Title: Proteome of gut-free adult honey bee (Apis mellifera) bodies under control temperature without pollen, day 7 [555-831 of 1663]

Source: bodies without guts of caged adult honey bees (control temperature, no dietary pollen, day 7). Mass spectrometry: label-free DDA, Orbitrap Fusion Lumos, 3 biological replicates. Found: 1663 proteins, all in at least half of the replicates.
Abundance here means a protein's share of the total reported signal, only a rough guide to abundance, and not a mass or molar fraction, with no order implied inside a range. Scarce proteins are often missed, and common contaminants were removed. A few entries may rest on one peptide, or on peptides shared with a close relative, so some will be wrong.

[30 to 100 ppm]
- 100359409 Cytochrome c oxidase subunit [A0A7M6US06]
- 100578782 Complex III subunit 9 [A0A7M7LT84]
- 102656136 Prefoldin subunit 4 [A0A7M7GL97]
- 102656439 Adenosine deaminase [A0A7M7GQ96]
- 408284 Mitochondrial import receptor subunit TOM40 homolog 1 [A0A7M7R299]
- 408392 Glycine--tRNA ligase [A0A7M7R6D3]
- 408433 UBX domain-containing protein 4 [A0A7M7TER6]
- 408441 Adenosine kinase [A0A7M7R4Y4]
- 408452 Cytochrome P450 9e2 [A0A7M7R6F2]
- 408481 Chloride intracellular channel exc-4 [A0A7M7R4K8]
- 408515 60S ribosomal protein L26 [A0A7M7GR91]
- 408567 Medium-chain specific acyl-CoA dehydrogenase, mitochondrial [A0A7M7R2U7]
- 408592 Uncharacterized protein LOC408592 isoform X1 [A0A7M7LPD4]
- 408721 Neurocalcin homolog [A0A7M7R5H8]
- 408909 Probable NADH dehydrogenase [ubiquinone] iron-sulfur protein 7, mitochondrial [A0A7M7R6S2]
- 408911 Ubiquitin carboxyl-terminal hydrolase 47 [A0A7M7SNS8]
- 408971 Ras-related protein Rab-3 [A0A7M7RBC5]
- 409055 V-type proton ATPase subunit H isoform X1 [A0A7M7GF80]
- 409077 Aminopeptidase N [A0A7M7TEV3]
- 409134 T-complex protein 1 subunit alpha [A0A7M7R3B6]
- 409430 Serine/threonine-protein phosphatase [A0A7M7R3M8]
- 409442 Protein NipSnap [A0A7M7H2P4]
- 409475 26S proteasome non-ATPase regulatory subunit 2 [A0A7M7RCJ6]
- 409515 long-chain-fatty-acid--CoA ligase [A0A7M7GPZ1]
- 409547 NSFL1 cofactor p47 isoform X1 [A0A7M7GSJ8]
- 409599 Large ribosomal subunit protein eL33 [A0A7M7GNK6]
- 409613 small monomeric GTPase [A0A7M7GQI6]
- 409637 60S ribosomal protein L23a [A0A7M7R3T9]
- 409762 Sarcoplasmic calcium-binding protein 1 [A0A7M7R9C8]
- 409791 cAMP-dependent protein kinase [A0A7M7R3P7]
- 409849 Fasciclin-2 isoform X1 [A0A7M7LME1]
- 409854 Y-box factor homolog isoform X1 [A0A7M7R674]
- 409866 RNA helicase [A0A7M7R488]
- 409922 Ferrochelatase [A0A7M7H0Z4]
- 409934 Vesicle-associated membrane protein-associated protein B [A0A7M7R435]
- 409946 V-type proton ATPase subunit [A0A7M7R3U8]
- 410130 PRA1 family protein [A0A7M7R4E0]
- 410188 Large ribosomal subunit protein uL2 [A0A7M7R4I4]
- 410189 5'-nucleotidase domain-containing protein 3 isoform X1 [A0A7M7H2K7]
- 410280 GTP-binding nuclear protein [A0A7M7GYN2]
- 410288 Phytanoyl-CoA dioxygenase [A0A7M7TF56]
- 410306 ADP-ribosylation factor [A0A7M7GW59]
- 410489 non-specific serine/threonine protein kinase [A0A7M7GR24]
- 410795 Trehalase [A0A7M7MWQ4]
- 410905 Sodium/potassium-transporting ATPase subunit beta-2 [A0A7M7H2X0]
- 411071 DnaJ protein homolog 1 [A0A7M7GTA9]
- 411295 V-type proton ATPase subunit D 1 [A0A7M7R4Z9]
- 411380 Large ribosomal subunit protein eL30 [A0A7M7R6X9]
- 411633 UDP-glucose 4-epimerase [A0A7M7GXC5]
- 411829 Neuroglian isoform X1 [A0A7M7MKH7]
- 411830 acid phosphatase [A0A7M7IHL1]
- 411852 1-Cys peroxiredoxin [A0A7M7R5T2]
- 412200 threonine--tRNA ligase [A0A7M7MM36]
- 412221 Proliferation-associated protein 2G4 [A0A7M7GNW2]
- 412287 peptidylprolyl isomerase [A0A7M7R5V9]
- 412366 NFU1 iron-sulfur cluster scaffold homolog, mitochondrial [A0A7M7R676]
- 412394 Putative alpha-L-fucosidase [A0A7M7IKC6]
- 412526 protein disulfide-isomerase [A0A7M7R900]
- 412632 Adenylate kinase 1 [A0A7M6UVQ5]
- 412662 Programmed cell death 6-interacting protein isoform X1 [A0A7M7RA11]
- 412796 3-hydroxyisobutyryl-CoA hydrolase, mitochondrial [A0A7M7GYA0]
- 412907 Arrestin homolog [A0A7M7M5L5]
- 412984 39S ribosomal protein S30, mitochondrial [A0A7M7R6M2]
- 413189 NADH-cytochrome b5 reductase [A0A7M7R6H5]
- 413207 Na(+)/H(+) exchange regulatory cofactor NHE-RF1 [A0A7M7LPE4]
- 413246 small monomeric GTPase [A0A7M7IGB4]
- 413470 Large ribosomal subunit protein uL22 [A0A7M7TFH1]
- 413605 Cytochrome c1, heme protein, mitochondrial [A0A7M7R6S0]
- 413705 Acidic mammalian chitinase isoform X1 [A0A7M7GTM9]
- 413708 Delta-aminolevulinic acid dehydratase [A0A7M7GSZ8]
- 413763 Hydroxymethylglutaryl-CoA synthase [A0A7M7TFI5]
- 413909 Tyrosine--tRNA ligase [A0A7M7MTI6]
- 550685 Striatin-3 isoform X1 [A0A7M7RA71]
- 550686 ATP-citrate synthase [A0A7M7GSA8]
- 550715 Large ribosomal subunit protein uL11 [A0A7M7H5N4]
- 550794 26S proteasome regulatory subunit 8 [A0A7M7GRI3]
- 550973 Myosin regulatory light chain sqh [A0A7M7TFL6]
- 551009 Sugar phosphate phosphatase [A0A7M7R9Y3]
- 551042 NADH dehydrogenase [ubiquinone] 1 alpha subcomplex subunit 6 [A0A7M7R7S1]
- 551047 Tetratricopeptide repeat protein 1 [A0A7M7GVH9]
- 551078 Uncharacterized protein LOC551078 [A0A7M7R7D5]
- 551101 Phenylalanine--tRNA ligase beta subunit [A0A7M7IP86]
- 551119 Pyridoxal phosphate homeostasis protein [A0A7M7RAD7]
- 551143 inositol-3-phosphate synthase [A0A7M7R7B6]
- 551157 Nascent polypeptide-associated complex subunit alpha isoform X2 [A0A7M7H1H6]
- 551226 WD repeat-containing protein 61 [A0A7M7R7N0]
- 551275 T-complex protein 1 subunit delta [A0A7M7R9Q8]
- 551329 ATPase family AAA domain-containing protein 3A homolog [A0A7M7GJ41]
- 551381 Uncharacterized protein LOC551381 [A0A7M7RAL9]
- 551386 26S proteasome regulatory subunit 10B [A0A7M7H4R2]
- 551418 Large ribosomal subunit protein uL13 [A0A7M7R9C5]
- 551511 Elongin-B [A0A7M7TFQ0]
- 551636 LanC-like protein 1 isoform X1 [A0A7M7H2Y8]
- 551644 40S ribosomal protein S15 [A0A7M7TFW1]
- 551678 Receptor expression-enhancing protein [A0A7M7TFR1]
- 551684 Ferritin [A0A7M7R7Z9]
- 551732 Protein farnesyltransferase/geranylgeranyltransferase type-1 subunit alpha [A0A7M7TFR5]
- 551742 MICOS complex subunit MIC25 isoform X1 [A0A7M7SRM2]
- 551771 Methionine aminopeptidase 2 [A0A7M7R9Z3]
- 551916 SH3 domain-binding glutamic acid-rich protein homolog isoform X1 [A0A7M7TFY2]
- 551986 deoxyribose-phosphate aldolase [A0A7M7R8V0]
- 552105 Adrenodoxin-like protein, mitochondrial [A0A7M7RA29]
- 552115 peptidylprolyl isomerase [A0A7M7IS49]
- 552166 AFG3-like protein 2 [A0A7M7RAK7]
- 552200 Probable histone-binding protein Caf1 isoform X2 [A0A7M7RBI8]
- 552272 Small ribosomal subunit protein uS12 [A0A7M7TG08]
- 552424 NADH dehydrogenase [ubiquinone] 1 beta subcomplex subunit 10 [A0A7M7TG19]
- 552461 Uncharacterized protein LOC552461 [A0A7M7RD87]
- 552579 Proteasome subunit beta [A0A7M7TG32]
- 552610 Cytochrome c oxidase subunit 5B, mitochondrial [A0A7M7R8Y5]
- 552632 Large ribosomal subunit protein eL22 [A0A7M7TG36]
- 552645 Mesencephalic astrocyte-derived neurotrophic factor homolog [A0A7M7RB56]
- 552717 Hydroxysteroid dehydrogenase-like protein 2 [A0A7M7RBB3]
- 552747 Glucosidase 2 subunit beta [A0A7M7TFY7]
- 552774 Large ribosomal subunit protein eL28 [A0A7M7ILV3]
- 724191 Large ribosomal subunit protein uL29 [A0A7M6UGM2]
- 724212 60 kDa SS-A/Ro ribonucleoprotein [A0A7M7G6Z8]
- 724293 Protein yellow [A0A7M7GX53]
- 724386 NPC intracellular cholesterol transporter 2 [A0A7M7G1N6]
- 724405 Protein lethal(2)essential for life [A0A7M7GIR4]
- 724531 Small ribosomal subunit protein eS28 [A0A7M7GS09]
- 724793 E2 ubiquitin-conjugating enzyme [A0A7M7GU59]
- 724966 Large ribosomal subunit protein eL39 [A0A7M6UEY4]
- 724996 UPF0587 protein C1orf123 homolog [A0A7M7GYM7]
- 725138 Copper transport protein ATOX1 [A0A7M7G7W8]
- 725253 MICOS complex subunit MIC13 [A0A7M7G9K9]
- 725401 U6 snRNA-associated Sm-like protein LSm3 [A0A7M7G2B7]
- 725630 Tubulin-specific chaperone A [A0A7M7LMM3]
- 725653 Pseudouridine-5'-phosphatase isoform X1 [A0A7M7IHS9]
- 725740 Uncharacterized protein LOC725740 [A0A7M7FZT2]
- 725804 Cuticle protein 18.7 [A0A7M7H1C3]
- 726118 Uncharacterized protein LOC726118 [A0A7M7FYW9]
- 726182 Larval-specific very high density lipoprotein precursor [A0A7M6UWP8]
- 726199 Tumor protein D54 isoform X3 [A0A7M7MPC0]
- 726316 Cytochrome b-c1 complex subunit 6 [A0A7M7FZY8]
- 726498 Mitochondrial import inner membrane translocase subunit [A0A7M7G2Z1]
- 726689 Prefoldin subunit 1 [A0A7M7GAQ0]
- 726777 Cytochrome b-c1 complex subunit 10 [A0A7M6UWS6]
- 726902 MICOS complex subunit MIC10 [A0A7M7FYK5]
- 726924 Synapse-associated protein 1 isoform X1 [A0A7M7GTR1]
- 727486 BAG domain-containing protein Samui isoform X1 [A0A7M7G2Y8]
- ACSF2 Medium-chain acyl-CoA ligase ACSF2, mitochondrial [A0A7M7GV40]
- C1q-VP C1q-like venom protein [B8Y9E0]
- Cdc37 Hsp90 co-chaperone Cdc37 [A0A7M6UEA0]
- CSP1 Chemosensory protein 1 [Q3LBA7]
- CUTA Protein CutA homolog isoform X1 [A0A7M7MTL0]
- Eif4g Eukaryotic translation initiation factor 4 gamma isoform X3 [A0A7M7L5B9]
- H9KQJ7 Omega-conotoxin-like protein 1
- Hex70b Hexamerin 70b [Q6J4Q1]
- Hex70c Hexamerin 70c [A0A8U1C2Y4]
- JHBP-1 Take-out-like carrier protein JHBP-1 [A0A8U0WQG5]
- LOC100576405 Protein split ends isoform X1 [A0A7M7LMY7]
- LOC100577002 Multiple inositol polyphosphate phosphatase 1 [A0A7M7GS32]
- LOC100577156 Chitinase-3-like protein 1 [A0A7M7GJ95]
- LOC100577764 small monomeric GTPase [A0A7M7L992]
- LOC100578030 Antichymotrypsin-2 isoform X1 [A0A7M7MQS4]
- LOC100578347 Uncharacterized protein LOC100578347 [A0A7M7GCK7]
- LOC102654127 Neurochondrin homolog [A0A7M7H0B6]
- LOC102654405 Uncharacterized protein LOC102654405 [A0A7M7LT78]
- LOC102654682 Transcription factor A, mitochondrial [A0A7M7L1Z9]
- LOC102654691 Eukaryotic translation initiation factor eIF1 [A0A7M7GT15]
- LOC102655185 Uncharacterized protein LOC102655185 isoform X1 [A0A7M7GQV1]
- LOC107965562 Transgelin [A0A7M7MUS3]
- LOC113219111 Glycine cleavage system H protein [A0A7M7MR14]
- LOC113219230 Protein canopy homolog 3 [A0A7M7SRN3]
- LOC408600 Nucleobindin-2 [A0A7M7III5]
- LOC408680 Ryanodine receptor isoform X9 [A0A7M7LPH1]
- LOC408799 40S ribosomal protein S24 [A0A7M7R585]
- LOC408937 SPARC [A0A7M7GQ39]
- LOC408967 Calcium-binding mitochondrial carrier protein Aralar1 isoform X1 [A0A7M7IRS6]
- LOC409087 D-beta-hydroxybutyrate dehydrogenase, mitochondrial isoform X1 [A0A7M7R532]
- LOC409168 26S proteasome non-ATPase regulatory subunit 13 [A0A7M7R5V2]
- LOC409232 18S rRNA aminocarboxypropyltransferase [A0A7M7IGX4]
- LOC409234 S-phase kinase-associated protein 1 [A0A7M7R582]
- LOC409278 Apolipoprotein D [A0A7M7R3H9]
- LOC409335 Probable serine hydrolase isoform X3 [A0A7M7L671]
- LOC409365 Lysosomal alpha-glucosidase [A0A7M7R5S0]
- LOC409368 interferon-related developmental regulator 1-like [A0A7M7IGH2]
- LOC409465 Uncharacterized protein LOC409465 [A0A7M7MNW1]
- LOC409517 Digestive cysteine proteinase 1 [A0A7M7GQ25]
- LOC409523 Mitogen-activated protein kinase 1 [A0A7M7R3F1]
- LOC409602 Circadian clock-controlled protein [A0A7M7R6C9]
- LOC409619 Aminopeptidase N [A0A7M7SP02]
- LOC409722 Basement membrane-specific heparan sulfate proteoglycan core protein isoform X32 [A0A7M7MMJ1]
- LOC409784 Uncharacterized protein LOC409784 isoform X1 [A0A7M7MRA7]
- LOC409796 Eukaryotic translation initiation factor 3 subunit J [A0A7M7R9P3]
- LOC409802 Proteasome subunit alpha type [A0A7M7TF29]
- LOC409851 Amphiphysin isoform X2 [A0A7M7MKS8]
- LOC409880 26S proteasome non-ATPase regulatory subunit 12 [A0A7M7R420]
- LOC409926 39S ribosomal protein L12, mitochondrial [A0A7M7R796]
- LOC409961 Heterogeneous nuclear ribonucleoprotein 27C isoform X1 [A0A7M7GR07]
- LOC409981 Titin [A0A7M7L336]
- LOC410042 Glyoxylate reductase/hydroxypyruvate reductase [A0A7M7TF09]
- LOC410689 ELAV-like protein 2 isoform X12 [A0A7M7H021]
- LOC410733 Glucose dehydrogenase [A0A7M7GC96]
- LOC410894 chymotrypsin [A0A7M7R723]
- LOC410956 Mitogen-activated protein kinase [A0A7M7IGC3]
- LOC411100 FGGY carbohydrate kinase domain-containing protein [A0A7M7R8J9]
- LOC411344 Fasciclin-1 isoform X1 [A0A7M7MN03]
- LOC411359 Protein tumorous imaginal discs, mitochondrial [A0A7M7KYZ0]
- LOC411482 Ribosome-recycling factor, mitochondrial [A0A7M7L6D9]
- LOC411599 Uridine phosphorylase 1 isoform X2 [A0A7M7GRP7]
- LOC411822 Aldehyde dehydrogenase [A0A7M7SQ54]
- LOC411978 Myrosinase 1 [A0A7M7L4T5]
- LOC412193 Coiled-coil domain-containing protein 39 [A0A7M7L3N2]
- LOC412273 Probable chitinase 10 isoform X1 [A0A7M7MRI0]
- LOC412593 DNA damage-binding protein 1 [A0A7M7H0N7]
- LOC412602 Polyadenylate-binding protein [A0A7M7LMV6]
- LOC412825 Sushi, von Willebrand factor type A, EGF and pentraxin domain-containing protein 1 isoform X1 [A0A7M7MM09]
- LOC412893 Uncharacterized protein LOC412893 isoform X1 [A0A7M7IU59]
- LOC413021 Papilin isoform X1 [A0A7M7GNW1]
- LOC413056 Uncharacterized protein LOC413056 [A0A7M7MY60]
- LOC413332 Spectrin beta chain, non-erythrocytic 5 isoform X1 [A0A7M7GKC3]
- LOC413614 Ras-related protein Rab-14 [A0A7M7R8L8]
- LOC413785 peptidylprolyl isomerase [A0A7M7L3J3]
- LOC413792 Nucleoprotein TPR isoform X1 [A0A7M7MP33]
- LOC413805 H/ACA ribonucleoprotein complex subunit 4 [A0A7M7H2M4]
- LOC550734 Thioredoxin-like protein 1 [A0A7M7TFK6]
- LOC550968 Heat shock protein 75 kDa, mitochondrial [A0A7M7RA97]
- LOC551102 S-adenosylmethionine synthase [A0A7M7GWD0]
- LOC551123 RNA-binding protein Musashi homolog Rbp6 isoform X1 [A0A7M7L507]
- LOC551180 Aminopeptidase [A0A7M7LNP2]
- LOC551518 Aminopeptidase [A0A7M7L4N0]
- LOC551651 Ferritin [A0A7M7MU23]
- LOC551807 Neurexin-4 isoform X4 [A0A7M7MMJ3]
- LOC551913 Protein CREG1 [A0A7M7MSF1]
- LOC552020 Neuromodulin isoform X1 [A0A7M7LQS4]
- LOC552259 Staphylococcal nuclease domain-containing protein 1 [A0A7M7R8D2]
- LOC552266 40S ribosomal protein S12 [A0A7M7GNL4]
- LOC552284 m7GpppX diphosphatase [A0A7M7RAQ0]
- LOC552445 60S ribosomal protein L3 [A0A7M7TG21]
- LOC552459 Glycine-rich cell wall structural protein 1 isoform X1 [A0A7M7LT60]
- LOC552515 RNA helicase [A0A7M7RBS2]
- LOC552532 leucine--tRNA ligase [A0A7M7M194]
- LOC552536 Adipocyte plasma membrane-associated protein [A0A7M7GAJ0]
- LOC552568 hydroxyacylglutathione hydrolase [A0A7M7IIU4]
- LOC552685 Pupal cuticle protein [A0A7M7MLZ5]
- LOC552740 S-methyl-5'-thioadenosine phosphorylase [A0A7M7R9L1]
- LOC724243 Fasciclin-3 isoform X1 [A0A7M7MS10]
- LOC724292 Disks large 1 tumor suppressor protein isoform X1 [A0A7M7MS49]
- LOC724308 Serine protease 53 [A0A7M7G1K4]
- LOC724367 Protein lethal(2)essential for life [A0A7M7LI93]
- LOC724494 Peptide-methionine (R)-S-oxide reductase [A0A7M7IND2]
- LOC724681 Bis(5'-nucleosyl)-tetraphosphatase [asymmetrical] [A0A7M7FY19]
- LOC724700 Transferase CAF17 homolog, mitochondrial [A0A7M7GXT8]
- LOC724735 Endocuticle structural glycoprotein SgAbd-8-like [A0A7M7GPG5]
- LOC724873 Ras-related protein Rab-7a [A0A7M7LKD3]
- LOC725396 THO complex subunit 4 [A0A7M7LKK4]
- LOC725439 Uncharacterized protein LOC725439 [A0A7M7IGK5]
- LOC725492 Sorting nexin-2 [A0A7M7MH00]
- LOC725552 DNA-directed RNA polymerase subunit [A0A7M7H042]
- LOC725646 N-acetylneuraminate lyase [A0A7M7LIA3]
- LOC725926 Collagen alpha-1(IV) chain isoform X1 [A0A7M7G9D4]
- LOC725936 Titin homolog [A0A7M7MKV6]
- LOC726115 D-2-hydroxyglutarate dehydrogenase, mitochondrial [A0A7M7GZL2]
- LOC726187 AP complex subunit beta [A0A7M7KXV0]
- LOC726218 acetyl-CoA C-acetyltransferase [A0A7M7MX98]
- LOC726297 Cytochrome c oxidase subunit 7C, mitochondrial [A0A7M7FYU9]
- LOC726352 chymotrypsin [A0A7M7IJ14]
- LOC726501 Uroporphyrinogen decarboxylase [A0A7M7L4T3]
- LOC726552 Ubiquitin-like protein NEDD8 [A0A7M7GXZ4]
- LOC726673 28S ribosomal protein S27, mitochondrial [A0A7M7GMS5]
- LOC726823 Pyrimidodiazepine synthase [A0A7M7L4B2]
- LOC726872 LDLR chaperone boca [A0A7M7MMB8]
- LOC727471 NAD(P)H-hydrate epimerase [A0A7M7G3E2]
- LOC727648 acylaminoacyl-peptidase [A0A7M7FZR0]
- Mrjp4 Major royal jelly protein 4 [Q17061]
- Mrjp6 Major royal jelly protein 6 [A0A8U0WQ84]
- Mrjp7 Major royal jelly protein 7 [A0A7M6W5F9]
- Obp16 OBP16 [A0A8U0WQ98]
- P17722 Defensin-1
- Rep Rab proteins geranylgeranyltransferase component A [A0A7M6UEI9]
- rpl19 Ribosomal protein L19 [A0A7M7LQA9]
- Rpn1 Dolichyl-diphosphooligosaccharide--protein glycosyltransferase subunit 1 [A0A7M6UGK8]
- TpnCIIIa Troponin C type IIIa [A0A7M6W611]
- Tspan6 Tetraspanin [A0A7M6UUB2]
- Y-f Yellow-f precursor [A0A7M6UUC6]